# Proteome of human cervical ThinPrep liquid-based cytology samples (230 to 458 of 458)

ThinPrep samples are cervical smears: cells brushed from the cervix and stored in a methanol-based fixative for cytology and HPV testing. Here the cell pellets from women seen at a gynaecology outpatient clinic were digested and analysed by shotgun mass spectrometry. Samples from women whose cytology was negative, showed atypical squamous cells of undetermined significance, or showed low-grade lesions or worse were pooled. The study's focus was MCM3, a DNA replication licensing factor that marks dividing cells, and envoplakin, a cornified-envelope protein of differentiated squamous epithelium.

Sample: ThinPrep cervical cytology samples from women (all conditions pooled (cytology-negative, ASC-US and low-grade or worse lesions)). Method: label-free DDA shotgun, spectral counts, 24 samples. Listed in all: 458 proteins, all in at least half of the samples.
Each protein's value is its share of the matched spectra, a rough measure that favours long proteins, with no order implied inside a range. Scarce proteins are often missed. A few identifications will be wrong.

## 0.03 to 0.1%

| gene name | protein id | protein |
| --- | --- | --- |
| A1BG | P04217 | Alpha-1B-glycoprotein |
| ACTR2 | P61160 | Actin-related protein 2 |
| AHSG | P02765 | Alpha-2-HS-glycoprotein |
| AKR1A1 | P14550 | Aldo-keto reductase family 1 member A1 |
| ANXA11 | P50995 | Annexin A11 |
| ANXA4 | P09525 | Annexin A4 |
| ANXA6 | P08133 | Annexin A6 |
| APOH | P02749 | Beta-2-glycoprotein 1 |
| ARHGDIA | P52565 | Rho GDP-dissociation inhibitor 1 |
| ARPC4 | P59998 | Actin-related protein 2/3 complex subunit 4 |
| B2M | P61769 | Beta-2-microglobulin |
| CALM1 | P0DP23 | Calmodulin-1 |
| CAMP | P49913 | Cathelicidin antimicrobial peptide |
| CAPN1 | P07384 | Calpain-1 catalytic subunit |
| CAPZB | P47756 | F-actin-capping protein subunit beta |
| CAST | P20810 | Calpastatin |
| CAT | P04040 | Catalase |
| CCT2 | P78371 | T-complex protein 1 subunit beta |
| CCT3 | P49368 | T-complex protein 1 subunit gamma |
| CD59 | P13987 | CD59 glycoprotein |
| CDA | P32320 | Cytidine deaminase |
| CEACAM5 | P06731 | Cell adhesion molecule CEACAM5 |
| CFH | P08603 | Complement factor H |
| CKAP4 | Q07065 | Cytoskeleton-associated protein 4 |
| CLCA4 | Q14CN2 | Calcium-activated chloride channel regulator 4 |
| CLIC1 | O00299 | Chloride intracellular channel protein 1 |
| CLU | P10909 | Clusterin |
| COMT | P21964 | Catechol O-methyltransferase |
| COPA | P53621 | Coatomer subunit alpha |
| CRCT1 | Q9UGL9 | Cysteine-rich C-terminal protein 1 |
| CTNNA1 | P35221 | Catenin alpha-1 |
| CTSB | P07858 | Cathepsin B |
| DYNLL1 | P63167 | Dynein light chain 1, cytoplasmic |
| EEF1B2 | P24534 | Elongation factor 1-beta |
| EIF5A | P63241 | Eukaryotic translation initiation factor 5A-1 |
| GANAB | Q14697 | Neutral alpha-glucosidase AB |
| GNAI2 | P04899 | Guanine nucleotide-binding protein G(i) subunit alpha-2 |
| GRN | P28799 | Progranulin |
| H1-0 | P07305 | Histone H1.0 |
| H2AC7 | P20671 | Histone H2A type 1-D |
| H2BC11 | P06899 | Histone H2B type 1-J |
| HMGB1 | P09429 | High mobility group protein B1 |
| HNRNPC | P07910 | Heterogeneous nuclear ribonucleoproteins C1/C2 |
| HNRNPH1 | P31943 | Heterogeneous nuclear ribonucleoprotein H |
| HSD17B4 | P51659 | Peroxisomal multifunctional enzyme type 2 |
| IGKV3-20 | P01619 | Immunoglobulin kappa variable 3-20 |
| IL18 | Q14116 | Interleukin-18 |
| IL36A | Q9UHA7 | Interleukin-36 alpha |
| ITGB2 | P05107 | Integrin beta-2 |
| KLK10 | O43240 | Kallikrein-10 |
| KLK13 | Q9UKR3 | Kallikrein-13 |
| KRT17 | Q04695 | Keratin, type I cytoskeletal 17 |
| KRT9 | P35527 | Keratin, type I cytoskeletal 9 |
| LASP1 | Q14847 | LIM and SH3 domain protein 1 |
| LGALS3BP | Q08380 | Galectin-3-binding protein |
| LMO7 | Q8WWI1 | LIM domain only protein 7 |
| LY6D | Q14210 | Lymphocyte antigen 6D |
| MACROH2A1 | O75367 | Core histone macro-H2A.1 |
| MDH1 | P40925 | Malate dehydrogenase, cytoplasmic |
| MIF | P14174 | Macrophage migration inhibitory factor |
| MNDA | P41218 | Myeloid cell nuclear differentiation antigen |
| MSN | P26038 | Moesin |
| MT-CO2 | P00403 | Cytochrome c oxidase subunit 2 |
| MUC5AC | P98088 | Mucin-5AC |
| MYH14 | Q7Z406 | Myosin-14 |
| NPM1 | P06748 | Nucleophosmin |
| P0DOX8 | P0DOX8 | Immunoglobulin lambda-1 light chain |
| PCBP1 | Q15365 | Poly(rC)-binding protein 1 |
| PGLYRP1 | O75594 | Peptidoglycan recognition protein 1 |
| PI3 | P19957 | Elafin |
| PLEC | Q15149 | Plectin |
| PLG | P00747 | Plasminogen |
| PLIN3 | O60664 | Perilipin-3 |
| PLS3 | P13797 | Plastin-3 |
| POTEKP | Q9BYX7 | Putative beta-actin-like protein 3 |
| PPA1 | Q15181 | Inorganic pyrophosphatase |
| RAB11B | Q15907 | Ras-related protein Rab-11B |
| RAC2 | P15153 | Ras-related C3 botulinum toxin substrate 2 |
| RAN | P62826 | GTP-binding nuclear protein Ran |
| RETN | Q9HD89 | Resistin |
| RHCG | Q9UBD6 | Ammonium transporter Rh type C |
| RHOA | P61586 | Transforming protein RhoA |
| RPL15 | P61313 | Large ribosomal subunit protein eL15 |
| RPL23 | P62829 | Large ribosomal subunit protein uL14 |
| RPL3 | P39023 | Large ribosomal subunit protein uL3 |
| RPL4 | P36578 | Large ribosomal subunit protein uL4 |
| RPL6 | Q02878 | Large ribosomal subunit protein eL6 |
| RPL7 | P18124 | Large ribosomal subunit protein uL30 |
| RPN1 | P04843 | Dolichyl-diphosphooligosaccharide--protein glycosyltransferase subunit 1 |
| RPS16 | P62249 | Small ribosomal subunit protein uS9 |
| RPS2 | P15880 | Small ribosomal subunit protein uS5 |
| RPS20 | P60866 | Small ribosomal subunit protein uS10 |
| RPS23 | P62266 | Small ribosomal subunit protein uS12 |
| RPS6 | P62753 | Small ribosomal subunit protein eS6 |
| RPS8 | P62241 | Small ribosomal subunit protein eS8 |
| RPSA | P08865 | Small ribosomal subunit protein uS2 |
| S100A16 | Q96FQ6 | Protein S100-A16 |
| S100A7 | P31151 | Protein S100-A7 |
| SH3BGRL3 | Q9H299 | SH3 domain-binding glutamic acid-rich-like protein 3 |
| SOD1 | P00441 | Superoxide dismutase [Cu-Zn] |
| SPRR1B | P22528 | Cornifin-B |
| SQOR | Q9Y6N5 | Sulfide:quinone oxidoreductase, mitochondrial |
| STOM | P27105 | Stomatin |
| TMED10 | P49755 | Transmembrane emp24 domain-containing protein 10 |
| TPT1 | P13693 | Translationally-controlled tumor protein |
| TUBA1C | Q9BQE3 | Tubulin alpha-1C chain |
| TUFM | P49411 | Elongation factor Tu, mitochondrial |
| TXN | P10599 | Thioredoxin |
| TYMP | P19971 | Thymidine phosphorylase |
| UGP2 | Q16851 | UTP--glucose-1-phosphate uridylyltransferase |
| VAT1 | Q99536 | Synaptic vesicle membrane protein VAT-1 homolog |
| VDAC1 | P21796 | Non-selective voltage-gated ion channel VDAC1 |
| VPS4B | O75351 | Vacuolar protein sorting-associated protein 4B |
| YWHAQ | P27348 | 14-3-3 protein theta |

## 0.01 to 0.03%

| gene | accession | protein |
| --- | --- | --- |
| ALDH9A1 | P49189 | 4-trimethylaminobutyraldehyde dehydrogenase |
| APOA1 | P02647 | Apolipoprotein A-I |
| ARHGAP1 | Q07960 | Rho GTPase-activating protein 1 |
| ARPC1A | Q92747 | Actin-related protein 2/3 complex subunit 1A |
| ARPC1B | O15143 | Actin-related protein 2/3 complex subunit 1B |
| ATP2A2 | P16615 | Sarcoplasmic/endoplasmic reticulum calcium ATPase 2 |
| ATP5PO | P48047 | ATP synthase peripheral stalk subunit OSCP, mitochondrial |
| C4BPA | P04003 | C4b-binding protein alpha chain |
| CAPNS1 | P04632 | Calpain small subunit 1 |
| CAPZA2 | P47755 | F-actin-capping protein subunit alpha-2 |
| CCT4 | P50991 | T-complex protein 1 subunit delta |
| CCT5 | P48643 | T-complex protein 1 subunit epsilon |
| CCT8 | P50990 | T-complex protein 1 subunit theta |
| CEACAM1 | P13688 | Cell adhesion molecule CEACAM1 |
| CKMT1A | P12532 | Creatine kinase U-type, mitochondrial |
| CNDP2 | Q96KP4 | Cytosolic non-specific dipeptidase |
| COX4I1 | P13073 | Cytochrome c oxidase subunit 4 isoform 1, mitochondrial |
| COX5B | P10606 | Cytochrome c oxidase subunit 5B, mitochondrial |
| CS | O75390 | Citrate synthase, mitochondrial |
| CTNND1 | O60716 | Catenin delta-1 |
| CYBB | P04839 | NADPH oxidase 2 |
| DBI | P07108 | Acyl-CoA-binding protein |
| DDX3X | O00571 | ATP-dependent RNA helicase DDX3X |
| DMBT1 | Q9UGM3 | Scavenger receptor cysteine-rich domain-containing protein DMBT1 |
| DNAJB1 | P25685 | DnaJ homolog subfamily B member 1 |
| EFHD2 | Q96C19 | EF-hand domain-containing protein D2 |
| EPS8L2 | Q9H6S3 | Epidermal growth factor receptor kinase substrate 8-like protein 2 |
| ERP29 | P30040 | Endoplasmic reticulum resident protein 29 |
| ERP44 | Q9BS26 | Endoplasmic reticulum resident protein 44 |
| ESD | P10768 | S-formylglutathione hydrolase |
| FBLN1 | P23142 | Fibulin-1 |
| FLNA | P21333 | Filamin-A |
| FLNB | O75369 | Filamin-B |
| G6PD | P11413 | Glucose-6-phosphate 1-dehydrogenase |
| H2BC20P | Q6DN03 | Putative histone H2B type 2-C |
| HADHA | P40939 | Trifunctional enzyme subunit alpha, mitochondrial |
| HBD | P02042 | Hemoglobin subunit delta |
| HNRNPA3 | P51991 | Heterogeneous nuclear ribonucleoprotein A3 |
| HRAS | P01112 | GTPase HRas |
| IDH1 | O75874 | Isocitrate dehydrogenase [NADP] cytoplasmic |
| IGHV1-18 | A0A0C4DH31 | Immunoglobulin heavy variable 1-18 |
| IGHV3-7 | P01780 | Immunoglobulin heavy variable 3-7 |
| IGLV3-21 | P80748 | Immunoglobulin lambda variable 3-21 |
| ITGAM | P11215 | Integrin alpha-M |
| KRT18 | P05783 | Keratin, type I cytoskeletal 18 |
| KRT7 | P08729 | Keratin, type II cytoskeletal 7 |
| KRT74 | Q7RTS7 | Keratin, type II cytoskeletal 74 |
| KRT76 | Q01546 | Keratin, type II cytoskeletal 2 oral |
| KRT80 | Q6KB66 | Keratin, type II cytoskeletal 80 |
| LMNB1 | P20700 | Lamin-B1 |
| MAB21L4 | Q08AI8 | Protein mab-21-like 4 |
| MTPN | P58546 | Myotrophin |
| MUC6 | Q6W4X9 | Mucin-6 |
| MVP | Q14764 | Major vault protein |
| MYL12A | P19105 | Myosin regulatory light chain 12A |
| NAGK | Q9UJ70 | N-acetyl-D-glucosamine kinase |
| NANS | Q9NR45 | N-acetylneuraminate-9-phosphate synthase |
| NARS1 | O43776 | Asparagine--tRNA ligase, cytoplasmic |
| OSTF1 | Q92882 | Osteoclast-stimulating factor 1 |
| OTUB1 | Q96FW1 | Ubiquitin thioesterase OTUB1 |
| PADI4 | Q9UM07 | Protein-arginine deiminase type-4 |
| PARK7 | Q99497 | Parkinson disease protein 7 |
| PDIA6 | Q15084 | Protein disulfide-isomerase A6 |
| PFKL | P17858 | ATP-dependent 6-phosphofructokinase, liver type |
| PGLS | O95336 | 6-phosphogluconolactonase |
| PITHD1 | Q9GZP4 | PITH domain-containing protein 1 |
| PLA2G4D | Q86XP0 | Cytosolic phospholipase A2 delta |
| PNP | P00491 | Purine nucleoside phosphorylase |
| PPP1CB | P62140 | Serine/threonine-protein phosphatase PP1-beta catalytic subunit |
| PRTN3 | P24158 | Myeloblastin |
| PTBP1 | P26599 | Polypyrimidine tract-binding protein 1 |
| PTGES3 | Q15185 | Prostaglandin E synthase 3 |
| PTMA | P06454 | Prothymosin alpha |
| RAB25 | P57735 | Ras-related protein Rab-25 |
| RAB7A | P51149 | Ras-related protein Rab-7a |
| RACK1 | P63244 | Small ribosomal subunit protein RACK1 |
| RAP1B | P61224 | Ras-related protein Rap-1b |
| RNPEP | Q9H4A4 | Aminopeptidase B |
| RPL11 | P62913 | Large ribosomal subunit protein uL5 |
| RPL12 | P30050 | Large ribosomal subunit protein uL11 |
| RPL22 | P35268 | Large ribosomal subunit protein eL22 |
| RPL27A | P46776 | Large ribosomal subunit protein uL15 |
| RPL7A | P62424 | Large ribosomal subunit protein eL8 |
| RPL9 | P32969 | Large ribosomal subunit protein uL6 |
| RPLP0P6 | Q8NHW5 | Putative ribosomal protein uL10-like |
| RPS14 | P62263 | Small ribosomal subunit protein uS11 |
| RPS27 | P42677 | Small ribosomal subunit protein eS27 |
| RPS3 | P23396 | Small ribosomal subunit protein uS3 |
| RPS3A | P61247 | Small ribosomal subunit protein eS1 |
| RPS4X | P62701 | Small ribosomal subunit protein eS4, X isoform |
| RPS5 | P46782 | Small ribosomal subunit protein uS7 |
| RPS7 | P62081 | Small ribosomal subunit protein eS7 |
| S100A2 | P29034 | Protein S100-A2 |
| S100A6 | P06703 | Protein S100-A6 |
| SEC22B | O75396 | Vesicle-trafficking protein SEC22b |
| SERBP1 | Q8NC51 | SERPINE1 mRNA-binding protein 1 |
| SERPINB2 | P05120 | Plasminogen activator inhibitor 2 |
| SERPINC1 | P01008 | Antithrombin-III |
| SLC25A3 | Q00325 | Solute carrier family 25 member 3 |
| SPRR2F | Q96RM1 | Small proline-rich protein 2F |
| SYNCRIP | O60506 | Heterogeneous nuclear ribonucleoprotein Q |
| TCP1 | P17987 | T-complex protein 1 subunit alpha |
| TFF3 | Q07654 | Trefoil factor 3 |
| TLN1 | Q9Y490 | Talin-1 |
| TMEM109 | Q9BVC6 | Voltage-gated monoatomic cation channel TMEM109 |
| TMOD3 | Q9NYL9 | Tropomodulin-3 |
| TMPRSS11D | O60235 | Transmembrane protease serine 11D |
| TPM3 | P06753 | Tropomyosin alpha-3 chain |
| TPRG1 | Q6ZUI0 | Tumor protein p63-regulated gene 1 protein |
| TTLL12 | Q14166 | Tubulin--tyrosine ligase-like protein 12 |
| VCL | P18206 | Vinculin |
| VPS35 | Q96QK1 | Vacuolar protein sorting-associated protein 35 |
| VTN | P04004 | Vitronectin |
| WFDC2 | Q14508 | WAP four-disulfide core domain protein 2 |
| YOD1 | Q5VVQ6 | Ubiquitin thioesterase OTU1 |